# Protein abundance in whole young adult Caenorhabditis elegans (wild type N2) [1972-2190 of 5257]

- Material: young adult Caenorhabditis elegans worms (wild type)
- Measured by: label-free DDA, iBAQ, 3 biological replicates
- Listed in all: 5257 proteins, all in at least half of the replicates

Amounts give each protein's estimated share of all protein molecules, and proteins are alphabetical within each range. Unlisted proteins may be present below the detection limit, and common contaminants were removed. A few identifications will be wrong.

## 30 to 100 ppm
{"gene": "abtm-1", "description": "Iron-sulfur clusters transporter ABCB7, mitochondrial"}
{"gene": "acdh-13", "description": "Acyl-CoA dehydrogenase family member 9, mitochondrial"}
{"gene": "algn-2", "description": "Alpha-1,3/1,6-mannosyltransferase ALG2"}
{"gene": "algn-5", "description": "dolichyl-phosphate beta-glucosyltransferase"}
{"gene": "alh-11", "description": "Aldehyde dehydrogenase domain-containing protein"}
{"gene": "apg-1", "description": "AP-1 complex subunit gamma"}
{"gene": "aqp-11", "description": "Aquaporin"}
{"gene": "aqp-8", "description": "Aquaporin-9"}
{"gene": "B0454.5", "description": "Uncharacterized protein"}
{"gene": "bas-1", "description": "Aromatic-L-amino-acid decarboxylase"}
{"gene": "byn-1", "description": "Uncharacterized protein byn-1"}
{"gene": "C02B10.3", "description": "EGF-like domain-containing protein C02B10.3"}
{"gene": "C02B10.4", "description": "RRM domain-containing protein"}
{"gene": "C05D9.3", "description": "Uncharacterized integrin beta-like protein C05D9.3"}
{"gene": "C23G10.2", "description": "RutC family protein C23G10.2"}
{"gene": "C25H3.7", "description": "GST_C_6 domain-containing protein"}
{"gene": "C26B9.5", "description": "Serine protease K12H4.7"}
{"gene": "C30F12.5", "description": "AbLIM_anchor domain-containing protein"}
{"gene": "C31H5.6", "description": "BAAT/Acyl-CoA thioester hydrolase C-terminal domain-containing protein"}
{"gene": "C33F10.14", "description": "Protein HTATIP2"}
{"gene": "C36B7.6", "description": "Cleft lip and palate transmembrane protein 1 homolog"}
{"gene": "C53D6.7", "description": "Galectin"}
{"gene": "C53H9.2", "description": "Large subunit GTPase 1 homolog"}
{"gene": "C55A6.3", "description": "DeHydrogenases, Short chain"}
{"gene": "ccct-1", "description": "Coiled-coil and C2 domain-containing protein 1-like"}
{"gene": "cchl-1", "description": "Probable holocytochrome-c-type synthase"}
{"gene": "cdc-42", "description": "Cell division control protein 42 homolog"}
{"gene": "CELE_D1054.3", "description": "SGS domain-containing protein"}
{"gene": "CELE_F02E9.1", "description": "Vacuolar ATPase assembly protein VMA22"}
{"gene": "CELE_F02E9.10", "description": "WD_REPEATS_REGION domain-containing protein"}
{"gene": "CELE_F07E5.5", "description": "CCHC-type domain-containing protein"}
{"gene": "CELE_F10E7.5", "description": "Ribosome assembly factor mrt4"}
{"gene": "CELE_F13H8.3", "description": "Inosine/uridine-preferring nucleoside hydrolase domain-containing protein"}
{"gene": "CELE_F15B9.10", "description": "TPM domain-containing protein"}
{"gene": "CELE_F18A1.7", "description": "Chondroitin proteoglycan 4 domain-containing protein"}
{"gene": "CELE_F28H7.3", "description": "Fungal lipase-type domain-containing protein"}
{"gene": "CELE_F29C6.1", "description": "TCTP domain-containing protein"}
{"gene": "CELE_F30F8.9", "description": "Letm1 RBD domain-containing protein"}
{"gene": "CELE_F39B2.3", "description": "15-oxoprostaglandin 13-reductase"}
{"gene": "CELE_F39H2.3", "description": "Aminomethyltransferase folate-binding domain-containing protein"}
{"gene": "CELE_F42G10.1", "description": "Peptidase_M13 domain-containing protein"}
{"gene": "CELE_F49C12.7", "description": "CHK kinase-like domain-containing protein"}
{"gene": "CELE_F53B3.6", "description": "RNA-binding protein 6"}
{"gene": "CELE_F55F8.2", "description": "ATP-dependent RNA helicase"}
{"gene": "CELE_F58A6.1", "description": "Delta(3,5)-Delta(2,4)-dienoyl-CoA isomerase, mitochondrial"}
{"gene": "CELE_H06H21.8", "description": "CHK kinase-like domain-containing protein"}
{"gene": "CELE_K08F4.3", "description": "Translocon-associated protein subunit beta"}
{"gene": "CELE_M05D6.5", "description": "HIG1 domain-containing protein"}
{"gene": "CELE_R04F11.5", "description": "Mitochondrial import inner membrane translocase subunit Tim29"}
{"gene": "CELE_R07E5.7", "description": "Uncharacterized protein"}
{"gene": "CELE_R09H10.5", "description": "EGF-like domain-containing protein"}
{"gene": "CELE_R11H6.5", "description": "DZF domain-containing protein"}
{"gene": "CELE_R12E2.13", "description": "MIR domain-containing protein"}
{"gene": "CELE_R144.13", "description": "Coenzyme Q-binding protein COQ10 START domain-containing protein"}
{"gene": "CELE_R166.2", "description": "Cleft lip and palate transmembrane protein 1 homolog"}
{"gene": "CELE_T12G3.4", "description": "Strictosidine synthase conserved region domain-containing protein"}
{"gene": "CELE_T21H3.1", "description": "Fungal lipase-type domain-containing protein"}
{"gene": "CELE_T24C12.3", "description": "Carbohydrate kinase PfkB domain-containing protein"}
{"gene": "CELE_T24G10.2", "description": "DM2 domain-containing protein"}
{"gene": "CELE_T25G3.3", "description": "60S ribosomal export protein NMD3"}
{"gene": "CELE_Y37H2A.14", "description": "Transmembrane protein"}
{"gene": "CELE_Y39A1A.3", "description": "Sjogren's syndrome/scleroderma autoantigen 1 (Autoantigen p27)"}
{"gene": "CELE_Y41D4A.4", "description": "Transmembrane 9 superfamily member"}
{"gene": "CELE_Y41E3.7", "description": "GOLD domain-containing protein"}
{"gene": "CELE_Y43F8C.7", "description": "ER membrane protein complex subunit 10"}
{"gene": "CELE_Y47D9A.1", "description": "Nucleotidyl transferase domain-containing protein"}
{"gene": "CELE_Y49F6B.2", "description": "Fcf2 pre-rRNA processing C-terminal domain-containing protein"}
{"gene": "CELE_Y53G8AR.6", "description": "SAP domain-containing protein"}
{"gene": "CELE_Y62E10A.6", "description": "NADPH:adrenodoxin oxidoreductase, mitochondrial"}
{"gene": "CELE_Y71H2AM.20", "description": "Serine/threonine-protein phosphatase 2A activator"}
{"gene": "CELE_Y73C8B.3", "description": "AB hydrolase-1 domain-containing protein"}
{"gene": "CELE_Y75B8A.7", "description": "U3 small nucleolar ribonucleoprotein protein MPP10"}
{"gene": "CELE_Y82E9BR.16", "description": "Major facilitator superfamily (MFS) profile domain-containing protein"}
{"gene": "CELE_Y87G2A.13", "description": "Lysosomal cobalamin transporter"}
{"gene": "CELE_ZC449.5", "description": "Proteoglycan 4"}
{"gene": "CELE_ZK1128.7", "description": "SHSP domain-containing protein"}
{"gene": "CELE_ZK228.3", "description": "YitH/HolE acetyltransferase (GNAT) domain-containing protein"}
{"gene": "CELE_ZK84.1", "description": "Flocculation protein FLO11"}
{"gene": "cgp-1", "description": "GTP-binding protein cgp-1"}
{"gene": "chil-10", "description": "GH18 domain-containing protein"}
{"gene": "chp-1", "description": "Cysteine and histidine-rich domain-containing protein 1"}
{"gene": "chtb-1", "description": "Chitin binding domain (ChtBD2) containing chtb-1"}
{"gene": "clec-218", "description": "C-type lectin domain-containing protein"}
{"gene": "clic-1", "description": "Clathrin light chain"}
{"gene": "cls-2", "description": "TOG domain-containing protein"}
{"gene": "col-140", "description": "Nematode cuticle collagen N-terminal domain-containing protein"}
{"gene": "col-184", "description": "Nematode cuticle collagen N-terminal domain-containing protein"}
{"gene": "col-80", "description": "Putative cuticle collagen 80"}
{"gene": "coq-6", "description": "Ubiquinone biosynthesis monooxygenase COQ6, mitochondrial"}
{"gene": "cox-5b", "description": "COX5B-domain-containing protein"}
{"gene": "cpg-24", "description": "Chondroitin sulfate proteoglycan 4"}
{"gene": "cyk-7", "description": "Cytokinesis defective protein 7"}
{"gene": "cyn-1", "description": "Peptidyl-prolyl cis-trans isomerase 1"}
{"gene": "cyn-4", "description": "Peptidyl-prolyl cis-trans isomerase 4"}
{"gene": "cyp-25a2", "description": "Cytochrome P450"}
{"gene": "cyp-35c1", "description": "CYtochrome P450 family"}
{"gene": "dao-5", "description": "Nucleolar protein dao-5"}
{"gene": "dcs-1", "description": "m7GpppX diphosphatase"}
{"gene": "ddo-3", "description": "D-aspartate oxidase 3"}
{"gene": "dhs-20", "description": "Retinol dehydrogenase 7"}
{"gene": "dhs-22", "description": "DeHydrogenases, Short chain"}
{"gene": "dpf-3", "description": "Dipeptidyl Peptidase Four (IV) family"}
{"gene": "dpy-23", "description": "AP-2 complex subunit mu"}
{"gene": "ecps-1", "description": "Proteasome component Ecm29 N-terminal domain-containing protein"}
{"gene": "edc-4", "description": "FHA domain-containing protein"}
{"gene": "egc-3", "description": "CHK kinase-like domain-containing protein"}
{"gene": "epg-3", "description": "Ectopic P granules protein 3"}
{"gene": "eppl-1", "description": "Ethanolamine-phosphate phospho-lyase homolog 1"}
{"gene": "exos-1", "description": "Exosome complex component CSL4 homolog"}
{"gene": "F10G2.1", "description": "UPF0376 protein F10G2.1"}
{"gene": "F14E5.2", "description": "Golgi apparatus protein 1 homolog"}
{"gene": "F58H1.3", "description": "Enolase-phosphatase E1"}
{"gene": "fahd-1", "description": "Oxaloacetate tautomerase fahd-1, mitochondrial"}
{"gene": "faxc-2", "description": "Failed axon connections homolog"}
{"gene": "fmo-2", "description": "Dimethylaniline monooxygenase"}
{"gene": "gcp-2.1", "description": "Glutamate carboxypeptidase 2 homolog"}
{"gene": "gfat-1", "description": "glutamine--fructose-6-phosphate transaminase (isomerizing)"}
{"gene": "gldi-11", "description": "SURF6 homolog gldi-11"}
{"gene": "glrx-22", "description": "Glutaredoxin domain-containing protein"}
{"gene": "gly-4", "description": "Polypeptide N-acetylgalactosaminyltransferase 4"}
{"gene": "gly-7", "description": "Probable N-acetylgalactosaminyltransferase 7"}
{"gene": "gob-1", "description": "Trehalose-phosphatase"}
{"gene": "gsa-1", "description": "Guanine nucleotide-binding protein G(s) subunit alpha"}
{"gene": "haf-6", "description": "Mitochondrial potassium channel ATP-binding subunit"}
{"gene": "hch-1", "description": "Zinc metalloproteinase nas-34"}
{"gene": "him-1", "description": "Structural maintenance of chromosomes protein 1"}
{"gene": "him-4", "description": "Ig-like domain-containing protein"}
{"gene": "hrpf-2", "description": "RRM domain-containing protein"}
{"gene": "hum-5", "description": "Myosin IA"}
{"gene": "igcm-3", "description": "Ig-like domain-containing protein"}
{"gene": "inx-16", "description": "Innexin-16"}
{"gene": "inx-5", "description": "Innexin-5"}
{"gene": "J3K004", "description": ""}
{"gene": "kynu-1", "description": "Kynureninase"}
{"gene": "let-268", "description": "Multifunctional procollagen lysine hydroxylase and glycosyltransferase"}
{"gene": "let-716", "description": "rRNA biogenesis protein RRP5"}
{"gene": "lpd-9", "description": "LiPid Depleted"}
{"gene": "lsm-3", "description": "U6 snRNA-associated Sm-like protein LSm3"}
{"gene": "ltah-1.2", "description": "Peptidase M1 leukotriene A4 hydrolase/aminopeptidase C-terminal domain-containing protein"}
{"gene": "mans-1", "description": "alpha-1,2-Mannosidase"}
{"gene": "metr-1", "description": "Probable methionine synthase"}
{"gene": "mrpl-19", "description": "Large ribosomal subunit protein bL19m"}
{"gene": "mrpl-20", "description": "Mitochondrial Ribosomal Protein, Large"}
{"gene": "mrpl-22", "description": "Large ribosomal subunit protein uL22m"}
{"gene": "mrpl-37", "description": "Large ribosomal subunit protein mL37"}
{"gene": "mrpl-47", "description": "Large ribosomal subunit protein uL29m"}
{"gene": "mrps-31", "description": "Small ribosomal subunit protein mS31"}
{"gene": "nas-20", "description": "Zinc metalloproteinase nas-20"}
{"gene": "ncbp-2", "description": "Nuclear cap-binding protein subunit 2"}
{"gene": "nduf-5", "description": "NADH dehydrogenase [ubiquinone] iron-sulfur protein 5"}
{"gene": "npp-15", "description": "Nuclear pore complex protein 15"}
{"gene": "nrd-1", "description": "CID domain-containing protein"}
{"gene": "nsph-3.2", "description": "Nematode Specific Peptide family"}
{"gene": "nsph-4.2", "description": "Nematode Specific Peptide family"}
{"gene": "pdcd-2", "description": "MYND-type domain-containing protein"}
{"gene": "pept-1", "description": "Peptide transporter family 1"}
{"gene": "pes-8", "description": ""}
{"gene": "pgp-2", "description": "ABC-type xenobiotic transporter"}
{"gene": "pho-14", "description": "Histidine acid phosphatase"}
{"gene": "pnn-1", "description": "Pinin/SDK/MemA protein domain-containing protein"}
{"gene": "ppk-2", "description": "1-phosphatidylinositol-5-phosphate 4-kinase"}
{"gene": "pqn-87", "description": "MATH domain-containing protein"}
{"gene": "prmt-9", "description": "PRotein arginine MethylTransferase"}
{"gene": "prp-6", "description": "Pre-mRNA-processing factor 6"}
{"gene": "psme-3", "description": "Proteasome activator complex subunit 3"}
{"gene": "ptr-24", "description": "SSD domain-containing protein"}
{"gene": "rnh-1.0", "description": "ribonuclease H"}
{"gene": "rnp-7", "description": "U1 small nuclear ribonucleoprotein 70 kDa"}
{"gene": "sago-1", "description": "Piwi-like protein"}
{"gene": "sdz-27", "description": "SKN-1 Dependent Zygotic transcript"}
{"gene": "sec-31", "description": "WD_REPEATS_REGION domain-containing protein"}
{"gene": "sek-1", "description": "Dual specificity mitogen-activated protein kinase kinase sek-1"}
{"gene": "set-18", "description": "Histone-lysine N-methyltransferase set-18"}
{"gene": "set-27", "description": "protein-histidine N-methyltransferase"}
{"gene": "sma-1", "description": "Spectrin beta chain"}
{"gene": "smap-1", "description": "Arf-GAP domain-containing protein"}
{"gene": "smr-1", "description": "Tudor domain-containing protein"}
{"gene": "smu-1", "description": "Smu-1 suppressor of mec-8 and unc-52 protein"}
{"gene": "snf-3", "description": "Sodium- and chloride-dependent betaine transporter"}
{"gene": "snr-7", "description": "Probable small nuclear ribonucleoprotein G"}
{"gene": "snrp-40.1", "description": "U5 small nuclear ribonucleoprotein 40 kDa protein"}
{"gene": "spk-1", "description": "Serine/threonine-protein kinase spk-1"}
{"gene": "spl-3", "description": "sphinganine-1-phosphate aldolase"}
{"gene": "spt-5", "description": "Transcription elongation factor SPT5"}
{"gene": "sptl-3", "description": "Serine palmitoyltransferase 3"}
{"gene": "src-1", "description": "Tyrosine protein-kinase src-1"}
{"gene": "srp-1", "description": "Serine or cysteine protease inhibitor"}
{"gene": "srr-4", "description": "Serpentine Receptor, class R"}
{"gene": "stc-1", "description": "Heat shock 70 kDa protein 13"}
{"gene": "stdh-1", "description": "Putative steroid dehydrogenase 1"}
{"gene": "sup-26", "description": "RRM domain-containing protein"}
{"gene": "tag-131", "description": "Neuferricin homolog"}
{"gene": "tag-151", "description": "Pre-rRNA-processing protein TSR1 homolog"}
{"gene": "teg-1", "description": "GYF domain-containing protein"}
{"gene": "tgs-1", "description": "Trimethylguanosine synthase"}
{"gene": "timm-23", "description": "Mitochondrial import inner membrane translocase subunit TIM23"}
{"gene": "tli-1", "description": "CUE domain-containing protein"}
{"gene": "tnt-3", "description": "Troponin T"}
{"gene": "tric-1B.1", "description": "Trimeric intracellular cation channel type 1B.1"}
{"gene": "ubxn-1", "description": "UBX domain-containing protein 1"}
{"gene": "ufl-1", "description": "E3 UFM1-protein ligase 1 homolog"}
{"gene": "ugt-26", "description": "UDP-glucuronosyltransferase"}
{"gene": "ula-1", "description": "NEDD8-activating enzyme E1 regulatory subunit"}
{"gene": "unc-132", "description": "NadR/Ttd14 AAA domain-containing protein"}
{"gene": "unc-23", "description": "BAG domain-containing protein"}
{"gene": "vav-1", "description": "Protein vav-1"}
{"gene": "vps-22", "description": "Vacuolar-sorting protein SNF8"}
{"gene": "vps-24", "description": "Charged multivesicular body protein 3"}
{"gene": "vps-26", "description": "Vacuolar protein sorting-associated protein 26"}
{"gene": "vps-28", "description": "Vacuolar protein sorting-associated protein 28 homolog"}
{"gene": "vps-36", "description": "Vacuolar protein-sorting-associated protein 36"}
{"gene": "W09C3.4", "description": "Probable DNA-directed RNA polymerase III subunit RPC6"}
{"gene": "wdr-46", "description": "WD repeat-containing protein 46"}
{"gene": "wdr-5.1", "description": "WD repeat-containing protein wdr-5.1"}
{"gene": "wrb-1", "description": "Guided entry of tail-anchored proteins factor 1"}
{"gene": "yif-1", "description": "Protein YIF1"}
{"gene": "zig-9", "description": "Ig-like domain-containing protein"}
{"gene": "ZK1127.4", "description": "Protein BCCIP homolog"}
{"gene": "zmp-4", "description": "Peptidase metallopeptidase domain-containing protein"}